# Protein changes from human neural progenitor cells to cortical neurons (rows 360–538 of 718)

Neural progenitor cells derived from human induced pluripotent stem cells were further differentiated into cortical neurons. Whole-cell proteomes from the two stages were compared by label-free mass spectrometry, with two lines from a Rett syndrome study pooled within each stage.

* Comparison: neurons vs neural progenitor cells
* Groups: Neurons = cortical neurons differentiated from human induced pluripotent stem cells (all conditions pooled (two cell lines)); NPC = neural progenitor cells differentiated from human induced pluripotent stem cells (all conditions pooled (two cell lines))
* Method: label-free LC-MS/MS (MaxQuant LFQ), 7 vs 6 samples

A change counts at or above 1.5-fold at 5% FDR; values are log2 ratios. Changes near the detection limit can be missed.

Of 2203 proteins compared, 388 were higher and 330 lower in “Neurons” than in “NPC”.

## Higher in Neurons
symbol	accession	name	log2 fold change	same direction in
FBLL1	A6NHQ2	RNA 2'-O-methyltransferase FBLL1	+1.5	7/7
DNM1	Q05193	Dynamin-1	+1.5	7/7
ATXN10	Q9UBB4	Ataxin-10	+1.5	7/7
AKR1B1	P15121	Aldo-keto reductase family 1 member B1	+1.5	7/7
CLASP2	O75122	CLIP-associating protein 2	+1.5	7/7
ATP6V1A	P38606	V-type proton ATPase catalytic subunit A	+1.5	7/7
SLC25A11	Q02978	Mitochondrial 2-oxoglutarate/malate carrier protein	+1.5	7/7
OGA	O60502	Protein O-GlcNAcase	+1.5	7/7
STX12	Q86Y82	Syntaxin-12	+1.5	7/7
ARF5	P84085	ADP-ribosylation factor 5	+1.5	7/7
YWHAG	P61981	14-3-3 protein gamma	+1.5	7/7
SUCLA2	Q9P2R7	Succinate--CoA ligase [ADP-forming] subunit beta, mitochondrial	+1.5	7/7
SFXN3	Q9BWM7	Sideroflexin-3	+1.5	7/7
CTSB	P07858	Cathepsin B	+1.5	7/7
NDUFA8	P51970	NADH dehydrogenase [ubiquinone] 1 alpha subcomplex subunit 8	+1.5	7/7
MYO18A	Q92614	Unconventional myosin-XVIIIa	+1.5	7/7
TUBB2B	Q9BVA1	Tubulin beta-2B chain	+1.5	7/7
SFN	P31947	14-3-3 protein sigma	+1.5	7/7
FAHD1	Q6P587	Oxaloacetate tautomerase FAHD1, mitochondrial	+1.5	7/7
SLC25A22	Q9H936	Mitochondrial glutamate carrier 1	+1.5	7/7
IDH3A	P50213	Isocitrate dehydrogenase [NAD] subunit alpha, mitochondrial	+1.5	6/7
DYNC1LI1	Q9Y6G9	Cytoplasmic dynein 1 light intermediate chain 1	+1.5	7/7
DPYSL5	Q9BPU6	Dihydropyrimidinase-related protein 5	+1.5	7/7
ATP5MG	O75964	ATP synthase F(0) complex subunit g, mitochondrial	+1.5	7/7
AASDHPPT	Q9NRN7	L-aminoadipate-semialdehyde dehydrogenase-phosphopantetheinyl transferase	+1.5	7/7
PCMT1	P22061	Protein-L-isoaspartate(D-aspartate) O-methyltransferase	+1.5	7/7
KRAS/HRAS	P01116	GTPase KRas	+1.4	7/7
ATP6V1G1	O75348	V-type proton ATPase subunit G 1	+1.4	7/7
EVL	Q9UI08	Ena/VASP-like protein	+1.4	7/7
DPYSL4	O14531	Dihydropyrimidinase-related protein 4	+1.4	7/7
YWHAB	P31946	14-3-3 protein beta/alpha	+1.4	7/7
GORASP2	Q9H8Y8	Golgi reassembly-stacking protein 2	+1.4	7/7
PGRMC1	O00264	Membrane-associated progesterone receptor component 1	+1.4	7/7
PRKRA	O75569	Interferon-inducible double-stranded RNA-dependent protein kinase activator A	+1.4	7/7
YWHAH	Q04917	14-3-3 protein eta	+1.4	7/7
KLC1	Q07866	Kinesin light chain 1	+1.4	7/7
TICAM2/TMED7	Q86XR7	TIR domain-containing adapter molecule 2	+1.4	7/7
SH3GLB1	Q9Y371	Endophilin-B1	+1.4	7/7
GDI1	P31150	Rab GDP dissociation inhibitor alpha	+1.4	7/7
TUBA1B	P68363	Tubulin alpha-1B chain	+1.4	7/7
AP2B1	P63010	AP-2 complex subunit beta	+1.4	7/7
PPFIA3	O75145	Liprin-alpha-3	+1.4	7/7
KIF21A	Q7Z4S6	Kinesin-like protein KIF21A	+1.4	7/7
PDXP	Q96GD0	Chronophin	+1.3	7/7
MARCKS	P29966	Myristoylated alanine-rich C-kinase substrate	+1.3	6/7
AP2A2	O94973	AP-2 complex subunit alpha-2	+1.3	7/7
CYB5R3	P00387	NADH-cytochrome b5 reductase 3	+1.3	7/7
SARM1	Q6SZW1	NAD(+) hydrolase SARM1	+1.3	7/7
DCTN1	Q14203	Dynactin subunit 1	+1.3	7/7
GPHN	Q9NQX3	Gephyrin	+1.3	7/7
DCTN4	Q9UJW0	Dynactin subunit 4	+1.3	7/7
TUBB4B	P68371	Tubulin beta-4B chain	+1.3	7/7
UQCRC2	P22695	Cytochrome b-c1 complex subunit 2, mitochondrial	+1.3	7/7
DNM2	P50570	Dynamin-2	+1.3	7/7
PIP4K2B	P78356	Phosphatidylinositol 5-phosphate 4-kinase type-2 beta	+1.3	7/7
RAB14	P61106	Ras-related protein Rab-14	+1.3	7/7
PEBP1	P30086	Phosphatidylethanolamine-binding protein 1	+1.3	7/7
MAP6	Q96JE9	Microtubule-associated protein 6	+1.3	7/7
SAMM50	Q9Y512	Sorting and assembly machinery component 50 homolog	+1.3	6/7
GLS	O94925	Glutaminase kidney isoform, mitochondrial	+1.3	6/7
YWHAQ	P27348	14-3-3 protein theta	+1.3	7/7
DPYSL2	Q16555	Dihydropyrimidinase-related protein 2	+1.3	7/7
VPS26B	Q4G0F5	Vacuolar protein sorting-associated protein 26B	+1.2	7/7
NAPA	P54920	Alpha-soluble NSF attachment protein	+1.2	7/7
UQCRFS1	P47985	Cytochrome b-c1 complex subunit Rieske, mitochondrial	+1.2	6/7
TERF2IP	Q9NYB0	Telomeric repeat-binding factor 2-interacting protein 1	+1.2	7/7
TP53BP1	Q12888	TP53-binding protein 1	+1.2	7/7
HAGH	Q16775	Hydroxyacylglutathione hydrolase, mitochondrial	+1.2	7/7
HNRNPH2	P55795	Heterogeneous nuclear ribonucleoprotein H2	+1.2	7/7
BIN1	O00499	Myc box-dependent-interacting protein 1	+1.2	6/6
GGH	Q92820	Gamma-glutamyl hydrolase	+1.2	7/7
COPS5	Q92905	COP9 signalosome complex subunit 5	+1.2	6/6
EIF4A2	Q14240	Eukaryotic initiation factor 4A-II	+1.2	7/7
GOT2	P00505	Aspartate aminotransferase, mitochondrial	+1.2	7/7
HINT1	P49773	Adenosine 5'-monophosphoramidase HINT1	+1.2	7/7
ARPC1A	Q92747	Actin-related protein 2/3 complex subunit 1A	+1.2	7/7
HEXB	P07686	Beta-hexosaminidase subunit beta	+1.2	7/7
ACSL3	O95573	Fatty acid CoA ligase Acsl3	+1.2	7/7
PEPD	P12955	Xaa-Pro dipeptidase	+1.2	7/7
TOP2B	Q02880	DNA topoisomerase 2-beta	+1.2	7/7
PBDC1	Q9BVG4	Protein PBDC1	+1.2	7/7
GSK3B	P49841	Glycogen synthase kinase-3 beta	+1.2	7/7
SUN2	Q9UH99	SUN domain-containing protein 2	+1.2	7/7
PTBP2	Q9UKA9	Polypyrimidine tract-binding protein 2	+1.2	7/7
UFM1	P61960	Ubiquitin-fold modifier 1	+1.2	7/7
MTFR1L	Q9H019	Mitochondrial fission regulator 1-like	+1.2	6/7
NOP56	O00567	Nucleolar protein 56	+1.2	7/7
RAB6A	P20340	Ras-related protein Rab-6A	+1.1	7/7
ALDH9A1	P49189	4-trimethylaminobutyraldehyde dehydrogenase	+1.1	7/7
ADD1	P35611	Alpha-adducin	+1.1	7/7

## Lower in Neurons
symbol	accession	description	log2 fold change	same direction in
MTHFD1	P11586	C-1-tetrahydrofolate synthase, cytoplasmic	-1.2	7/7
MSI1	O43347	RNA-binding protein Musashi homolog 1	-1.2	7/7
CD2BP2	O95400	CD2 antigen cytoplasmic tail-binding protein 2	-1.2	5/5
BCCIP	Q9P287	BRCA2 and CDKN1A-interacting protein	-1.2	4/4
KIF5B	P33176	Kinesin-1 heavy chain	-1.2	7/7
FEN1	P39748	Flap endonuclease 1	-1.2	4/4
DNAJC9	Q8WXX5	DnaJ homolog subfamily C member 9	-1.2	4/4
ACADVL	P49748	Very long-chain specific acyl-CoA dehydrogenase, mitochondrial	-1.1	6/6
GLO1	Q04760	Lactoylglutathione lyase	-1.1	7/7
NCL	P19338	Nucleolin	-1.1	7/7
FBL	P22087	rRNA 2'-O-methyltransferase fibrillarin	-1.1	6/7
FLOT1	O75955	Flotillin-1	-1.1	5/7
SF3A3	Q12874	Splicing factor 3A subunit 3	-1.1	7/7
HDGFL2	Q7Z4V5	Hepatoma-derived growth factor-related protein 2	-1.1	6/6
SF3A1	Q15459	Splicing factor 3A subunit 1	-1.1	7/7
RPL22	P35268	Large ribosomal subunit protein eL22	-1.1	7/7
MYH10	P35580	Myosin-10	-1.1	7/7
PRDX6	P30041	Peroxiredoxin-6	-1.1	7/7
RPS27A	P62979	Ubiquitin-ribosomal protein eS31 fusion protein	-1.1	7/7
PSAT1	Q9Y617	Phosphoserine aminotransferase	-1.1	7/7
ALYREF	Q86V81	THO complex subunit 4	-1.1	7/7
SCRIB	Q14160	Protein scribble homolog	-1.1	7/7
CNBP	P62633	CCHC-type zinc finger nucleic acid binding protein	-1.1	7/7
EPB41L2	O43491	Band 4.1-like protein 2	-1.1	2/2
MT1X/MT1G/MT2A/…	P80297	Metallothionein-1X	-1.1	6/7
SMC3	Q9UQE7	Structural maintenance of chromosomes protein 3	-1.1	7/7
RRBP1	Q9P2E9	Ribosome-binding protein 1	-1.1	7/7
PRPF31	Q8WWY3	U4/U6 small nuclear ribonucleoprotein Prp31	-1.1	5/5
RPL31	P62899	Large ribosomal subunit protein eL31	-1.1	7/7
GMPS	P49915	GMP synthase [glutamine-hydrolyzing]	-1.0	7/7
SNRPG/SNRPGP15	P62308	Small nuclear ribonucleoprotein G	-1.0	7/7
LSM14A	Q8ND56	Protein LSM14 homolog A	-1.0	7/7
EIF2S3/EIF2S3B	P41091	Eukaryotic translation initiation factor 2 subunit 3	-1.0	7/7
CAPNS1	P04632	Calpain small subunit 1	-1.0	7/7
PAICS	P22234	Bifunctional phosphoribosylaminoimidazole carboxylase/phosphoribosylaminoimidazole succinocarboxamide synthetase	-1.0	7/7
CBX5	P45973	Chromobox protein homolog 5	-1.0	7/7
IRF2BPL	Q9H1B7	Probable E3 ubiquitin-protein ligase IRF2BPL	-1.0	7/7
IGF2BP3	O00425	Insulin-like growth factor 2 mRNA-binding protein 3	-1.0	7/7
GNPDA1	P46926	Glucosamine-6-phosphate deaminase 1	-1.0	7/7
HDGF	P51858	Hepatoma-derived growth factor	-1.0	7/7
EIF3H	O15372	Eukaryotic translation initiation factor 3 subunit H	-1.0	7/7
EIF4G1	Q04637	Eukaryotic translation initiation factor 4 gamma 1	-1.0	7/7
EIF3K	Q9UBQ5	Eukaryotic translation initiation factor 3 subunit K	-1.0	7/7
EIF3M	Q7L2H7	Eukaryotic translation initiation factor 3 subunit M	-1.0	6/6
CLIC4	Q9Y696	Chloride intracellular channel protein 4	-1.0	6/7
GTF2F1	P35269	General transcription factor IIF subunit 1	-1.0	7/7
GLRX3	O76003	Glutaredoxin-3	-1.0	7/7
ENAH	Q8N8S7	Protein enabled homolog	-1.0	7/7
RPS7	P62081	Small ribosomal subunit protein eS7	-1.0	7/7
SUCLG2	Q96I99	Succinate--CoA ligase [GDP-forming] subunit beta, mitochondrial	-1.0	6/6
CPNE3	O75131	Copine-3	-1.0	7/7
SNX2	O60749	Sorting nexin-2	-1.0	6/6
CBX3	Q13185	Chromobox protein homolog 3	-1.0	7/7
CETN2/CETN1	P41208	Centrin-2	-1.0	5/7
CSTB	P04080	Cystatin-B	-1.0	6/7
PPM1G	O15355	Protein phosphatase 1G	-1.0	7/7
RPS13	P62277	Small ribosomal subunit protein uS15	-1.0	7/7
HNRNPAB	Q99729	Heterogeneous nuclear ribonucleoprotein A/B	-1.0	7/7
SET/SETSIP	Q01105	Protein SET	-1.0	7/7
RFC4	P35249	Replication factor C subunit 4	-1.0	4/4
TCERG1	O14776	Transcription elongation regulator 1	-1.0	6/6
RPS17	P08708	Small ribosomal subunit protein eS17	-1.0	7/7
H4C1	P62805	Histone H4	-0.9	6/7
SNRPF	P62306	Small nuclear ribonucleoprotein F	-0.9	7/7
PKM	P14618	Pyruvate kinase PKM	-0.9	7/7
GTF2I	P78347	General transcription factor II-I	-0.9	7/7
PLCG1	P19174	1-phosphatidylinositol 4,5-bisphosphate phosphodiesterase gamma-1	-0.9	4/4
KHSRP	Q92945	Far upstream element-binding protein 2	-0.9	7/7
ATIC	P31939	Bifunctional purine biosynthesis protein ATIC	-0.9	7/7
DBI	P07108	Acyl-CoA-binding protein	-0.9	7/7
SUMO2	P61956	Small ubiquitin-related modifier 2	-0.9	7/7
H2AC14/H2AC12/H2AJ/…	Q99878	Histone H2A type 1-J	-0.9	6/7
ANP32A	P39687	Acidic leucine-rich nuclear phosphoprotein 32 family member A	-0.9	7/7
DDX47	Q9H0S4	Probable ATP-dependent RNA helicase DDX47	-0.9	4/4
IMPDH2	P12268	Inosine-5'-monophosphate dehydrogenase 2	-0.9	7/7
MFAP1	P55081	Microfibrillar-associated protein 1	-0.9	6/6
CDC5L	Q99459	Cell division cycle 5-like protein	-0.9	7/7
ALDH18A1	P54886	Delta-1-pyrroline-5-carboxylate synthase	-0.9	7/7
RPS28	P62857	Small ribosomal subunit protein eS28	-0.9	7/7
FXR1	P51114	RNA-binding protein FXR1	-0.9	7/7
SNRPA1	P09661	U2 small nuclear ribonucleoprotein A'	-0.9	7/7
RPS14	P62263	Small ribosomal subunit protein uS11	-0.9	7/7
SMARCC1	Q92922	SWI/SNF complex subunit SMARCC1	-0.9	7/7
LSM7	Q9UK45	U6 snRNA-associated Sm-like protein LSm7	-0.9	6/7
HNRNPF	P52597	Heterogeneous nuclear ribonucleoprotein F	-0.9	7/7
BCAS2	O75934	Pre-mRNA-splicing factor SPF27	-0.9	4/4
NUDCD2	Q8WVJ2	NudC domain-containing protein 2	-0.9	6/7
NUMA1	Q14980	Nuclear mitotic apparatus protein 1	-0.8	7/7
CDC73	Q6P1J9	Parafibromin	-0.8	6/6